**Heat shock 70 kDa protein 1 (HSP70-1), Arabidopsis thaliana [P22953]**

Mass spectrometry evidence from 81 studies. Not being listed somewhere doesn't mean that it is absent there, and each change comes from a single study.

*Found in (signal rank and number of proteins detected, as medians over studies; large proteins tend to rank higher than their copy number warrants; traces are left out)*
* mature pollen	#2 of 3700 (1 study)
* cell suspension culture	#6 of 4800 (1 study)
* embryo	#4 of 1900 (1 study)
* leaf epidermis (Arabidopsis thaliana with Fusarium graminearum)	#12 of 3600 (1 study)
* leaf epidermis	#22 of 3700 (1 study)
* seedling	#26 of 3800 (20 studies, middle half 17 to 60)
* whole plant	#47 of 4600 (5 studies, 12 to 1600)
* root	#79 of 5700 (6 studies, 11 to 160)
* leaf	#58 of 2500 (15 studies, middle half 44 to 100)
* seedling (Arabidopsis thaliana with Actinacidiphila cocklensis)	#63 of 2400 (1 study)
* cultured cells	#79 of 3500 (3 studies, 29 to 130)
* shoot	#91 of 4400 (5 studies, 31 to 160)
* seedling (Arabidopsis thaliana with Actinacidiphila bryophytorum)	#67 of 2400 (1 study)
* rosette	#76 of 2500 (5 studies, 20 to 860)
* dry seed	#190 of 2800 (1 study)
* seed	#370 of 4600 (2 studies, 74 to 670)

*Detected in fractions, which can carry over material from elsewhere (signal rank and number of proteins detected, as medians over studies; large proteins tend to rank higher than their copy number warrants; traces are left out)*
* inflorescence, nuclei-enriched extract	#5 of 3200 (1 study)
* leaf, Golgi apparatus	#3 of 730 (1 study)
* cotyledon, soluble fraction	#6 of 1800 (1 study)
* cell suspension culture, soluble fraction	#20 of 6000 (1 study)
* hypocotyl, cytosol	#20 of 2900 (1 study)
* cultured cells, clathrin-coated vesicles	#40 of 3400 (1 study)
* root, plasma membrane	#52 of 4800 (1 study)
* leaf, apoplastic fluid	#30 of 1300 (1 study)
* leaf, cell wall	#44 of 2300 (1 study)
* hypocotyl, membranes	#42 of 910 (1 study)
* leaf nuclei, nuclear extract	#56 of 1600 (1 study)
* chloroplasts	#96 of 3700 (1 study)
* leaf apoplast, apoplastic fluid	#120 of 1800 (1 study)
* leaf apoplast, apoplastic fluid (Arabidopsis thaliana with Albugo laibachii)	#140 of 2000 (1 study)
* leaf, soluble fraction	#150 of 2000 (2 studies, 140 to 150)
* leaf, membranes	#150 of 2000 (2 studies, 47 to 250)
* germinating seed, heat-stable proteome	#84 of 490 (1 study)
* leaf apoplast, apoplastic fluid (Arabidopsis thaliana with Albugo candida)	#180 of 2000 (1 study)
* seedling, heat-stable proteome	#120 of 650 (1 study)
* pollen, mitochondria	#140 of 880 (1 study)
* leaf, ammonium sulfate fraction	#180 of 1300 (1 study)
* shoot, thylakoids	#290 of 2600 (1 study)
* leaf, chloroplasts	#220 of 1400 (1 study)
* leaf, thylakoid membranes	#300 of 2000 (1 study)
* seed, monosomes	#1400 of 6300 (1 study)

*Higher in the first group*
* Arabidopsis thaliana suspension cell cultures | phosphate vs phosphate-starved | 1.6x (n=4)
* seeds of Arabidopsis thaliana accession Col-0 | imbibed (48 h) vs freshly harvested seeds, polysomal fraction | 12x (n=3)
* rof1 rof2 double mutant Arabidopsis thaliana seedlings | heat acclimation (37 °C, 4.5 h) vs control 22 °C, rof1 rof2 double mutant | 1.6x (n=3)

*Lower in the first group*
* seeds of Arabidopsis thaliana Col-0 | 72 h vs 48 h after imbibition | 1.7x (n=3)
* seeds of Arabidopsis thaliana accession Cvi-0 vs seeds of Arabidopsis thaliana accession Col-0 | Cvi-0 vs Col-0, imbibed seeds, polysomal fraction | 3.8x (n=3)

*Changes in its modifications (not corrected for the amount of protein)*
* K192 ubiquitination (K-ε-GG) (P22953): 10-day-old Arabidopsis thaliana seedlings | dexamethasone (10 µM, 6 h, VND7 induction) vs mock, in VND7-VP16-GR line | 2.2x lower (n=4)
* K334 ubiquitination (K-ε-GG) (P22953): 10-day-old Arabidopsis thaliana seedlings | dexamethasone (10 µM, 6 h, VND7 induction) vs mock, in VND7-VP16-GR line | 1.6x lower (n=4)